XP_020952320, thioredoxin domain-containing protein 12, Sus scrofa

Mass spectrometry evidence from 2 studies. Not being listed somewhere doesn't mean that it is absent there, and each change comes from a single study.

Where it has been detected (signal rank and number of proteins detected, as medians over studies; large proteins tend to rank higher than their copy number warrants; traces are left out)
• adenohypophysis [#920 of 2600 (1 study)]
• liver [#860 of 1500 (1 study)]

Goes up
• GHR knockout vs wild type [adenohypophysis of 6-month-old pigs]: 1.7-fold (n=4)